**Zymomonas mobilis ZMO0157, D-isomer specific 2-hydroxyacid dehydrogenase NAD-binding protein**

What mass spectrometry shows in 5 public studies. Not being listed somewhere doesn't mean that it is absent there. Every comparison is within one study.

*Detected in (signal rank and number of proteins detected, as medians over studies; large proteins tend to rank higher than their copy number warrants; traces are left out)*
* cultured cells  no. 400 of 1500 (5 studies, 310 to 580)

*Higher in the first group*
* cellobiose-adapted growth vs glucose growth [cell pellets of Zymomonas mobilis ZM4 expressing Caulobacter crescentus glycosyl hydrolase GH3]: 2.1x (n=3)
* minimal vs rich medium, anaerobic, stationary phase [Zymomonas mobilis ZM4 cells grown in minimal medium with glucose vs Zymomonas mobilis ZM4 cells grown in rich medium with glucose]: 1.5x (n=3)